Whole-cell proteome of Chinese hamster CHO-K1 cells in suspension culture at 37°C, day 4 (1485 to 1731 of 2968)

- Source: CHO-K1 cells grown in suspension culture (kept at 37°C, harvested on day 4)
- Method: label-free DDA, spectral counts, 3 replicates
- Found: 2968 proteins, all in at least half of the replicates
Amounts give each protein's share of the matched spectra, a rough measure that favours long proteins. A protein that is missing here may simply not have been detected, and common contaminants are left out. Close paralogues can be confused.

1485. Cell division protein kinase 5 (Cdk5) [180 ppm]
1486. Target of Myb protein 1 (Tom1) [180 ppm]
1487. Sorting nexin-2 (I79_011124) [180 ppm]
1488. Tetraspanin (Cd81) [180 ppm]
1489. Brix domain-containing protein 2 (Brix1) [180 ppm]
1490. NADH dehydrogenase [ubiquinone] 1 beta subcomplex subunit 10 (Ndufb10) [180 ppm]
1491. Nuclear pore complex protein Nup155 (I79_010957) [180 ppm]
1492. Ubiquitin-protein ligase E3C (I79_023377) [180 ppm]
1493. Cysteine and glycine-rich protein 2 (I79_014012) [180 ppm]
1494. Nucleoporin Nup37 (Nup37) [180 ppm]
1495. Protein ELYS (I79_006372) [180 ppm]
1496. ADP-ribosylation factor 3 (Arf3) [180 ppm]
1497. Aldehyde oxidase (I79_014624) [180 ppm]
1498. Latexin (Lxn) [180 ppm]
1499. Cytochrome c1, heme protein, mitochondrial (I79_015367) [180 ppm]
1500. Negative elongation factor A (I79_011090) [180 ppm]
1501. Succinate dehydrogenase [ubiquinone] iron-sulfur subunit, mitochondrial (I79_022285) [180 ppm]
1502. La-related protein 1 (I79_009468) [180 ppm]
1503. Dynactin subunit 1 (I79_019613) [180 ppm]
1504. 39S ribosomal protein L39, mitochondrial (I79_011928) [180 ppm]
1505. ATP-dependent RNA helicase DHX29 (DHX29) [180 ppm]
1506. Mitotic spindle assembly checkpoint protein MAD2A (Mad2l1) [180 ppm]
1507. DnaJ-like subfamily A member 3, mitochondrial (I79_013695) [180 ppm]
1508. NLR family member X1 (I79_020097) [180 ppm]
1509. 40S ribosomal protein S18 (I79_003466) [180 ppm]
1510. Protein canopy-like 4 (I79_018700) [180 ppm]
1511. Protein timeless-like (I79_013483) [180 ppm]
1512. Phosphoinositide phospholipase C (I79_019745) [180 ppm]
1513. E3 ubiquitin-protein ligase UBR2 (Ubr2) [180 ppm]
1514. 2-oxoglutarate and iron-dependent oxygenase domain-containing protein 1 (I79_010466) [170 ppm]
1515. Serine/threonine-protein phosphatase (Ppp4c) [170 ppm]
1516. Acyl-CoA-binding domain-containing protein 5 (I79_014051) [170 ppm]
1517. Nuclear inhibitor of protein phosphatase 1 (Ppp1r8) [170 ppm]
1518. TBC1 domain family member 5 (I79_007217) [170 ppm]
1519. Exocyst complex component 4 (I79_009920) [170 ppm]
1520. GRIP1-associated protein 1 (I79_012261) [170 ppm]
1521. Integrin alpha-5 (I79_019036) [170 ppm]
1522. Propionyl-CoA carboxylase alpha chain, mitochondrial (I79_009813) [170 ppm]
1523. Calcium-binding mitochondrial carrier protein Aralar2 (I79_007859) [170 ppm]
1524. Extended synaptotagmin-2 (I79_019435) [170 ppm]
1525. Rho guanine nucleotide exchange factor 1 (I79_016920) [170 ppm]
1526. Elongation factor 1-gamma (I79_021990) [170 ppm, seen in 2 of 3]
1527. Cytoplasmic dynein 1 light intermediate chain 2 (I79_005807) [170 ppm]
1528. Splicing factor 3A subunit 2 (I79_009270) [170 ppm]
1529. 40S ribosomal protein S13 (I79_011923) [170 ppm, seen in 2 of 3]
1530. Plastin-1 (I79_000762) [170 ppm]
1531. Hexokinase 2 (HK2) [170 ppm]
1532. Protein FAM21 (Washc2) [170 ppm]
1533. Small nuclear ribonucleoprotein F (I79_007823) [170 ppm]
1534. Peptidylprolyl isomerase (Fkbp8) [170 ppm]
1535. Sorcin (SRI) [170 ppm]
1536. Epididymal secretory protein E1 (Npc2) [170 ppm]
1537. Plasma membrane calcium-transporting ATPase 1 (I79_011366) [170 ppm]
1538. Peptidyl-prolyl cis-trans isomerase (Ppil1) [170 ppm]
1539. Thioredoxin-related transmembrane protein 1 (Tmx1) [170 ppm]
1540. Poly(A)-specific ribonuclease PARN (I79_002163) [170 ppm]
1541. Chromosome-associated kinesin KIF4 (I79_017214) [170 ppm]
1542. Arfaptin-1 (Arfip1) [170 ppm]
1543. Enhancer of rudimentary-like (I79_004052) [170 ppm]
1544. Protein DDI1-like 2 (I79_020092) [170 ppm]
1545. Replication factor C subunit 1 (I79_023731) [170 ppm]
1546. 3-hydroxyisobutyrate dehydrogenase (I79_008461) [170 ppm]
1547. DnaJ-like subfamily C member 11 (Dnajc11) [170 ppm]
1548. Mitochondrial import inner membrane translocase subunit TIM44 (I79_013539) [170 ppm]
1549. Thioredoxin domain-containing protein 17 (I79_013736) [170 ppm]
1550. Eukaryotic translation initiation factor 4C (LOC100758579) [170 ppm]
1551. Thyroid hormone receptor-associated protein 3 (I79_007198) [170 ppm]
1552. Kinesin-like protein (I79_002982) [170 ppm]
1553. Suppressor of G2 allele of SKP1-like (I79_019794) [170 ppm]
1554. Flotillin-2 (Flot2) [160 ppm]
1555. COP9 signalosome complex subunit 6 (Cops6) [160 ppm]
1556. Clathrin light chain (I79_021967) [160 ppm]
1557. Interferon-inducible double stranded RNA-dependent protein kinase activator A (I79_007370) [160 ppm]
1558. Microtubule-associated protein 1S (Map1s) [160 ppm]
1559. Estradiol 17-beta-dehydrogenase 8 (I79_013175) [160 ppm]
1560. Splicing factor 45 (Rbm17) [160 ppm]
1561. Gamma-soluble NSF attachment protein (I79_005553) [160 ppm]
1562. Inosine triphosphate pyrophosphatase (Itpa) [160 ppm]
1563. Small nuclear ribonucleoprotein G (I79_015729) [160 ppm]
1564. Double-strand-break repair protein rad21-like (I79_003557) [160 ppm]
1565. DNA-directed RNA polymerases I, II, and III subunit RPABC1 (I79_009214) [160 ppm]
1566. Protein transport protein SEC23 (Sec23a) [160 ppm]
1567. RNA 3'-terminal phosphate cyclase (I79_024232) [160 ppm]
1568. PDZ and LIM domain protein 5 (I79_025096) [160 ppm]
1569. Ubiquitin carboxyl-terminal hydrolase 24 (I79_000989) [160 ppm]
1570. Nucleoside-triphosphatase C1orf57 (Ntpcr) [160 ppm]
1571. mRNA export factor (Rae1) [160 ppm]
1572. Importin subunit alpha (LOC100765686) [160 ppm]
1573. GA-binding protein alpha chain (I79_011929) [160 ppm]
1574. Non-specific serine/threonine protein kinase (Akt1) [160 ppm]
1575. Vacuolar protein-sorting-associated protein 36 (I79_010081) [160 ppm]
1576. 60S ribosomal protein L24 (I79_013806) [160 ppm]
1577. Phospholipase B-like (Plbd2) [160 ppm]
1578. Beta-2-microglobulin (I79_003745) [160 ppm]
1579. Inorganic pyrophosphatase 2, mitochondrial (I79_024732) [160 ppm]
1580. Kynurenine--oxoglutarate transaminase 3 (I79_024709) [160 ppm]
1581. Macrophage migration inhibitory factor (Mif) [160 ppm]
1582. Putative tRNA (Uracil-5-)-methyltransferase-like isoform 1 (Trmt2a) [160 ppm]
1583. UPF0505 protein C16orf62-like (Vps35l) [160 ppm]
1584. C-terminal-binding protein 1 (I79_011104) [160 ppm]
1585. Ankycorbin (I79_011173) [160 ppm]
1586. Vacuolar protein sorting-associated protein 45 (Vps45) [160 ppm]
1587. Glutamine synthetase (I79_009555) [160 ppm]
1588. Guanine nucleotide-binding protein-like 1 (I79_013167) [160 ppm]
1589. Partner of Y14 and mago (I79_013513) [160 ppm]
1590. Cytochrome c oxidase subunit 4 isoform 1, mitochondrial (LOC100770670) [160 ppm]
1591. GTPase-activating protein and VPS9 domain-containing protein 1 (I79_019943) [160 ppm]
1592. ATPase family AAA domain-containing protein 1 (I79_018588) [160 ppm]
1593. General transcription factor IIF subunit 2 (Gtf2f2) [160 ppm]
1594. WD repeat-containing protein 81 (Wdr81) [160 ppm]
1595. Protein arginine N-methyltransferase 3 (I79_008810) [160 ppm]
1596. 2',5'-phosphodiesterase 12 (I79_001449) [160 ppm]
1597. Host cell factor (I79_013956) [160 ppm]
1598. Signal transducing adapter molecule 2 (I79_018531) [160 ppm]
1599. Tyrosine-protein kinase (Csk) [160 ppm]
1600. Stromal interaction molecule 1 (Stim1) [160 ppm]
1601. 4-trimethylaminobutyraldehyde dehydrogenase (I79_012757) [160 ppm]
1602. X-ray repair cross-complementing protein 5 (I79_004985) [160 ppm]
1603. Hepatoma-derived growth factor-related protein 2 (I79_008171) [160 ppm]
1604. Peptidylprolyl isomerase (Fkbp2) [160 ppm]
1605. YTH domain family protein 2 (I79_004174) [160 ppm]
1606. Thymidine kinase (I79_004774) [160 ppm]
1607. Calcineurin subunit B type 1 (H671_1g1785) [160 ppm]
1608. small monomeric GTPase (Rala) [160 ppm]
1609. PHD finger protein 6 (Phf6) [160 ppm]
1610. Putative deoxyribose-phosphate aldolase (I79_007226) [160 ppm]
1611. Phospholipase A2 (Pla2g4a) [160 ppm]
1612. CTP synthase 2 (I79_017382) [160 ppm]
1613. Vacuolar protein sorting-associated protein 16 homolog (Vps16) [160 ppm]
1614. Enhancer of mRNA-decapping protein 3 (Edc3) [160 ppm]
1615. Serine/threonine-protein kinase MRCK beta (I79_004682) [160 ppm]
1616. Peptidylprolyl isomerase (Fkbp5) [160 ppm]
1617. small monomeric GTPase (Rab5c) [160 ppm]
1618. Vacuolar protein sorting-associated protein 18 homolog (Vps18) [160 ppm]
1619. Cohesin subunit SA-2 (I79_015986) [160 ppm]
1620. 40S ribosomal protein S16 (I79_010782) [160 ppm, seen in 2 of 3]
1621. Engulfment and cell motility protein 2 (Elmo2) [150 ppm]
1622. YTH domain family protein 1 (Ythdf1) [150 ppm]
1623. Cytochrome b-c1 complex subunit Rieske, mitochondrial (I79_002252) [150 ppm]
1624. Ribose-phosphate pyrophosphokinase 1 (I79_014878) [150 ppm, seen in 2 of 3]
1625. 28S ribosomal protein S31 (H671_1g2830) [150 ppm]
1626. DNA-directed RNA polymerase II subunit RPB3 (Polr2c) [150 ppm]
1627. Lysosome-associated membrane glycoprotein 2 (I79_016257) [150 ppm]
1628. Ribosome biogenesis protein NSA2-like (I79_015802) [150 ppm]
1629. Glycine cleavage system H protein (Gcsh) [150 ppm]
1630. Phosphatidylinositol-3,4,5-trisphosphate 5-phosphatase 2 (I79_021504) [150 ppm]
1631. Ras-related protein Rab-2B (Rab2b) [150 ppm]
1632. Cell division protein kinase 4 (I79_015205) [150 ppm]
1633. 55 kDa erythrocyte membrane protein (Mpp1) [150 ppm]
1634. RNA polymerase-associated protein RTF1-like (I79_003822) [150 ppm]
1635. D-dopachrome decarboxylase (LOC100765163) [150 ppm]
1636. Rho-related GTP-binding protein RhoG (Rhog) [150 ppm]
1637. U2 small nuclear ribonucleoprotein B (Snrpb2) [150 ppm]
1638. EH domain-containing protein 1 (I79_019087) [150 ppm]
1639. Large neutral amino acids transporter small subunit 1 (Slc7a5) [150 ppm]
1640. Clathrin interactor 1 (I79_009453) [150 ppm]
1641. Treacle protein (I79_013664) [150 ppm]
1642. Epidermal growth factor receptor substrate 15-like 1 (I79_005175) [150 ppm]
1643. Protein FAM114A2 (I79_009474) [150 ppm]
1644. Uridine-cytidine kinase 2 (I79_012753) [150 ppm]
1645. Transcriptional regulator ATRX (I79_012480) [150 ppm]
1646. 14 kDa phosphohistidine phosphatase (Phpt1) [150 ppm]
1647. Laminin subunit alpha-5 (Lama5) [150 ppm]
1648. Multidrug resistance-associated protein 4 (I79_000397) [150 ppm]
1649. Nucleoporin NDC1 (Ndc1) [150 ppm]
1650. DnaJ-like subfamily C member 2 (I79_008800) [150 ppm]
1651. Cdc42-interacting protein 4 (I79_008229) [150 ppm]
1652. NEDD8 ultimate buster 1 (I79_007678) [150 ppm]
1653. Heme-binding protein 1 (Hebp1) [150 ppm]
1654. Cytochrome c oxidase subunit 5B, mitochondrial (LOC100768321) [150 ppm]
1655. F-box/LRR-repeat protein 2 (I79_004459) [150 ppm]
1656. Bromodomain-containing protein 2 (I79_013181) [150 ppm]
1657. Mps one binder kinase activator-like 1A (I79_018296) [150 ppm]
1658. Glycogen [starch] synthase (I79_016645) [150 ppm]
1659. Actin-related protein 2 (I79_022612) [150 ppm]
1660. Exocyst complex component 1 (Exoc1) [150 ppm]
1661. Eukaryotic translation initiation factor 5 (I79_004688) [150 ppm]
1662. Methylmalonate-semialdehyde dehydrogenase [acylating], mitochondrial (I79_012322) [150 ppm]
1663. Mannose-1-phosphate guanyltransferase beta (I79_006647) [150 ppm]
1664. Disks large-like 1 (I79_000613) [150 ppm]
1665. General transcription factor IIF subunit 1 (Gtf2f1) [150 ppm]
1666. Ubiquitin carboxyl-terminal hydrolase 28 (I79_024061) [150 ppm]
1667. Inositol 1,4,5-trisphosphate receptor type 1 (I79_004653) [150 ppm]
1668. Retinoblastoma-binding protein 6 (Rbbp6) [150 ppm]
1669. Histone-lysine N-methyltransferase, H3 lysine-9 specific 5 (I79_018903) [150 ppm]
1670. Peflin (Pef1) [150 ppm]
1671. 28 kDa heat-and acid-stable phosphoprotein (Pdap1) [150 ppm]
1672. 28S ribosomal protein S29, mitochondrial (Dap3) [150 ppm]
1673. Eukaryotic translation initiation factor 4E-binding protein 1 (Eif4ebp1) [150 ppm]
1674. Signal recognition particle 54 kDa protein (I79_019885) [150 ppm]
1675. CUG-BP-and ETR-3-like factor 1 (Celf1) [150 ppm]
1676. Negative elongation factor B (Nelfb) [150 ppm]
1677. Brain-specific angiogenesis inhibitor 1-associated protein 2-like protein 1 (I79_016013) [150 ppm]
1678. Cleavage and polyadenylation specificity factor subunit 7 (I79_022214) [150 ppm]
1679. COP9 signalosome complex subunit 5 (I79_021338) [150 ppm]
1680. Serine/threonine-protein kinase SRPK2 (I79_008808) [150 ppm]
1681. E3 ubiquitin-protein ligase UHRF1 (Uhrf1) [150 ppm]
1682. GTP:AMP phosphotransferase AK3, mitochondrial (Ak3) [150 ppm]
1683. Protein Wiz (I79_011813) [150 ppm]
1684. 28S ribosomal protein S22, mitochondrial (Mrps22) [150 ppm]
1685. MICOS complex subunit MIC13 (Micos13) [150 ppm]
1686. RING finger protein 214 (Rnf214) [150 ppm]
1687. Ankyrin repeat and LEM domain-containing protein 2 (Ankle2) [150 ppm]
1688. SH3 domain-binding glutamic acid-rich-like protein (Sh3bgrl3) [150 ppm]
1689. Sodium/potassium-transporting ATPase subunit beta (I79_000753) [150 ppm]
1690. SNW domain-containing protein 1 (Snw1) [150 ppm]
1691. Peptidylprolyl isomerase (I79_010268) [150 ppm]
1692. Coiled-coil domain-containing protein 93 (Ccdc93) [150 ppm]
1693. Protein lunapark (I79_004137) [150 ppm]
1694. Toll-interacting protein (Tollip) [150 ppm]
1695. Aspartyl-tRNA synthetase (Dars2) [150 ppm]
1696. Septin-5 (I79_009027) [150 ppm]
1697. Glycosyltransferase 8 domain-containing protein 4 (I79_000357) [150 ppm]
1698. Tumor necrosis factor receptor type 1-associated DEATH domain protein (H671_3g11288) [150 ppm]
1699. U1 small nuclear ribonucleoprotein A (I79_012406) [150 ppm]
1700. WD repeat-containing protein 82 (I79_003259) [150 ppm]
1701. Myosin-IXb (I79_005156) [150 ppm]
1702. Fos-related antigen 1 (Fosl1) [150 ppm]
1703. CD2 antigen cytoplasmic tail-binding protein 2 (Cd2bp2) [150 ppm]
1704. CAP-Gly domain-containing linker protein 1 (I79_004315) [150 ppm]
1705. Golgi-associated plant pathogenesis-related protein 1 (I79_020842) [150 ppm]
1706. Proteasome assembly chaperone 1 (Psmg1) [150 ppm]
1707. Bifunctional 3'-phosphoadenosine 5'-phosphosulfate synthetase 1 (I79_025282) [150 ppm]
1708. Glutaredoxin-1 (Glrx) [150 ppm]
1709. Fanconi anemia group I protein-like (I79_020682) [150 ppm]
1710. Syntaxin-12 (Stx12) [150 ppm]
1711. Lysine-specific histone demethylase (I79_010511) [150 ppm]
1712. THO complex subunit 7-like (Thoc7) [150 ppm]
1713. Histone-binding protein RBBP4 (I79_006900) [150 ppm]
1714. Clustered mitochondria protein homolog (I79_014897) [150 ppm]
1715. Gamma-adducin (I79_025174) [150 ppm]
1716. CLIP-associating protein 1 (I79_003860) [150 ppm]
1717. Thyroid adenoma-associated protein-like (I79_001569) [150 ppm]
1718. Serine/threonine-protein kinase 10 (I79_007123) [150 ppm]
1719. Alpha-galactosidase (I79_005753) [150 ppm]
1720. Spermatogenesis-associated protein 5 (Spata5) [150 ppm]
1721. Nodal modulator 1 (I79_020939) [140 ppm]
1722. Phosducin-like protein 3 (Pdcl3) [140 ppm]
1723. U2-associated protein SR140 (I79_000765) [140 ppm]
1724. LisH domain and HEAT repeat-containing protein KIAA1468 (I79_008425) [140 ppm, seen in 2 of 3]
1725. Sidoreflexin (Sfxn3) [140 ppm]
1726. Prefoldin subunit 3 (I79_014862) [140 ppm]
1727. 40S ribosomal protein S27 (I79_008044) [140 ppm]
1728. Translocator protein (Tspo) [140 ppm]
1729. Nodal modulator 1 (I79_017353) [140 ppm]
1730. NADH dehydrogenase [ubiquinone] iron-sulfur protein 6, mitochondrial (I79_024719) [140 ppm]
1731. ADP-ribosylation factor GTPase-activating protein 2 (Arfgap2) [140 ppm]